== Drosophila melanogaster Dmel\CG3505 (CLIP domain-containing serine protease) ==

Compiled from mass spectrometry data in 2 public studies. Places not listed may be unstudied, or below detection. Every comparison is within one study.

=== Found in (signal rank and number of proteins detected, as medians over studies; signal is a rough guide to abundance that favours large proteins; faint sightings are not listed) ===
prepupa — rank 2900 of 6900 (1 study)

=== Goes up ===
indirect flight muscles of adult Drosophila melanogaster; salm knockdown vs wild type: 2.7× (n=2)
Drosophila melanogaster prepupae; Lsp2 knockdown vs control: 1.6× (n=6)